Title: Escherichia coli LY177 versus BW25113 in M9 glucose minimal medium

Two E. coli K-12 laboratory strains, LY177 and BW25113, were grown exponentially in M9 minimal medium with glucose and their whole-cell proteomes compared. Differences reflect the genetic backgrounds of the two strains rather than a single defined mutation.

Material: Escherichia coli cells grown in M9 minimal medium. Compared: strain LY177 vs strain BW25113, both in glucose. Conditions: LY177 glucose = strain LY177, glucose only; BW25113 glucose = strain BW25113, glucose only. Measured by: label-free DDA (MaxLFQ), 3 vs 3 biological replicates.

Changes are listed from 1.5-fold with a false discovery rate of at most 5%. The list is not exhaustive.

Of 1473 proteins tested, 33 were higher and 145 lower in “LY177 glucose” than in “BW25113 glucose”.

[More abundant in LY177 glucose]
gene	fold_change	same_direction_in
hdeB	4.7x	3/3
gadA/gadB	4.1x	3/3
yecF	3.1x	3/3
slp	3x	3/3
hdeA	3x	3/3
cusF	2.3x	3/3
osmB	2.1x	3/3
hiuH	2.1x	3/3
kbp	2x	3/3
cusC	2x	3/3
yhbO	1.9x	3/3
uvrY	1.9x	3/3
cpxP	1.9x	3/3
ybjP	1.9x	3/3
raiA	1.8x	3/3
amiD	1.7x	3/3
fumD	1.7x	3/3
yedP	1.7x	3/3
bhsA	1.7x	3/3
hslR	1.6x	3/3
rpsF	1.6x	3/3
otsB	1.6x	3/3
yciE	1.6x	3/3
tdcF	1.6x	3/3
ybeL	1.6x	3/3
nrdB	1.6x	3/3
yghA	1.5x	3/3
erfK	1.5x	3/3
frmB	1.5x	3/3
eco	1.5x	3/3
nlpI	1.5x	3/3
ygiW	1.5x	3/3
btuE	1.5x	3/3

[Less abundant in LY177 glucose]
gene	fold_change	same_direction_in
tabA	14x	3/3
recA	12x	3/3
pheA	4.2x	3/3
pheS	4x	3/3
pheT	3.9x	3/3
gdhA	3.6x	3/3
rplT	3.6x	3/3
acrB	3.3x	2/2
rne	3.3x	3/3
ptsG	3.3x	3/3
rpsC	3.3x	3/3
rplB	3.2x	3/3
rpsD	3.2x	3/3
tcyP	3.1x	3/3
deaD	3.1x	3/3
fabB	3x	3/3
trpGD	2.9x	2/2
gltB	2.8x	3/3
sdhC	2.8x	2/2
rpoC	2.7x	3/3
trpE	2.7x	3/3
rpoB	2.7x	3/3
der	2.6x	3/3
cysN	2.6x	3/3
aceE	2.6x	3/3
pntB	2.5x	3/3
ydcY	2.5x	3/3
rplO	2.5x	3/3
argA	2.5x	3/3
glnA	2.5x	3/3
cysA	2.4x	3/3
pntA	2.4x	3/3
pssA	2.4x	3/3
purF	2.4x	3/3
pta	2.4x	3/3
rplS	2.3x	3/3
ppc	2.3x	3/3
pnp	2.3x	3/3
maeB	2.3x	2/2
gyrA	2.3x	3/3
plsB	2.2x	3/3
rplP	2.2x	3/3
gcvP	2.2x	3/3
nuoG	2.2x	3/3
rplU	2.2x	3/3
rlmL	2.2x	2/2
livG	2.1x	2/2
secA	2.1x	3/3
rapA	2.1x	3/3
rpsI	2.1x	3/3
ompF	2.1x	3/3
secD	2.1x	3/3
nuoC	2.1x	3/3
codA	2.1x	3/3
carB	2.1x	3/3
rpsM	2x	3/3
rplN	2x	3/3
rplC	2x	3/3
guaB	2x	3/3
cyoA	2x	3/3
exbB	2x	2/2
lon	2x	3/3
mscS	2x	3/3
coaBC	2x	3/3
manX	2x	3/3
mfd	2x	3/3
aroF	2x	3/3
purU	1.9x	3/3
sucA	1.9x	3/3
purB	1.9x	3/3
fabA	1.9x	3/3
glmM	1.9x	3/3
lpxD	1.9x	3/3
ilvB	1.9x	3/3
adhE	1.9x	3/3
cysD	1.9x	3/3
manZ	1.9x	3/3
pyrB	1.9x	3/3
yhjE	1.9x	3/3
rpsA	1.9x	3/3
pepA	1.9x	3/3
gltA	1.9x	3/3
hsdR	1.8x	3/3
tyrA	1.8x	3/3
infB	1.8x	3/3
thrS	1.8x	3/3
aldA	1.8x	3/3
cysJ	1.8x	3/3
wbbK	1.8x	3/3
pepB	1.8x	3/3
mqo	1.8x	3/3
rpsK	1.8x	3/3
gyrB	1.8x	3/3
metI	1.8x	3/3
ydbK	1.8x	3/3
rpsG	1.8x	3/3
glgC	1.8x	2/2
rpsR	1.8x	3/3
rpsE	1.8x	3/3
rapZ	1.8x	3/3
pyrH	1.8x	3/3
yheS	1.8x	3/3
mtlA	1.8x	2/2
rplD	1.8x	3/3
folE	1.7x	3/3
ftsH	1.7x	3/3
aceF	1.7x	3/3
potA	1.7x	3/3
mnmG	1.7x	3/3
sucB	1.7x	3/3
accD	1.7x	3/3
fadA	1.7x	3/3
rnb	1.7x	3/3
ybeZ	1.7x	3/3
ndh	1.7x	3/3
ilvI	1.7x	3/3
proB	1.7x	3/3
lpdA	1.7x	3/3
sohB	1.7x	3/3
topA	1.7x	3/3
alaS	1.7x	3/3
lepA	1.6x	3/3
yhgF	1.6x	3/3
clpA	1.6x	3/3
rho	1.6x	3/3
thrA	1.6x	3/3
hslV	1.6x	2/2
trpC	1.6x	3/3
aspS	1.6x	3/3
murC	1.6x	3/3
rplV	1.6x	3/3
hisB	1.5x	3/3
argD	1.5x	3/3
speC	1.5x	3/3
edd	1.5x	3/3
yidC	1.5x	3/3
proC	1.5x	3/3
rplA	1.5x	3/3
uup	1.5x	3/3
glgA	1.5x	2/2
katG	1.5x	3/3
rpmA	1.5x	3/3

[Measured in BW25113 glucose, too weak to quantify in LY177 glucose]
gene_name	replicates_detected
cyoB	3/3
yggT	3/3
fhuA	3/3

LY177 has more of the acid-resistance proteins HdeA, HdeB, GadA/GadB and Slp, which are normally controlled by the stress sigma factor RpoS, and less of several ribosomal proteins and RNA polymerase subunits, hinting at a slower-growth or stress-leaning physiology. RecA and TabA are much lower in LY177. Because the strains differ at many loci, no single change can be assigned to a particular gene.